Title: Mus musculus Mothers against decapentaplegic homolog 9 (Smad9)

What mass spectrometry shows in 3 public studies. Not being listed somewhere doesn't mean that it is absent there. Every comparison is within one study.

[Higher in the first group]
CD19+ B cells sorted from lymph nodes of adult C57BL/6 mice; LPS and IL-4 (24 h) vs naive: 1.7x (n=3)
testes of adult mice; Mov10l1 conditional knockout vs littermate control: 2.1x (n=5)

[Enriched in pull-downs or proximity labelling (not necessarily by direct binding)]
biotinylated proteins captured from hippocampal CA1 pyramidal neurons of mice; PSD95 intrabody-TurboID vs control TurboID: 2.5x (n=4)